**Oryza sativa CBP31, Serine carboxypeptidase-like [P52712]**

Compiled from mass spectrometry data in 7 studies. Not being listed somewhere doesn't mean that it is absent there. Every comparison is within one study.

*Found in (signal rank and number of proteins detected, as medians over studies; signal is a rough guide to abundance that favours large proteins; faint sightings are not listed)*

seedling	rank 940 of 4200 (1 study)
anther	rank 770 of 1700 (1 study)
leaf	rank 1300 of 4500 (4 studies, 710 to 1700)
shoot	rank 2200 of 4300 (1 study)
shoot (Oryza sativa with Rhizoctonia solani)	rank 2500 of 4300 (1 study)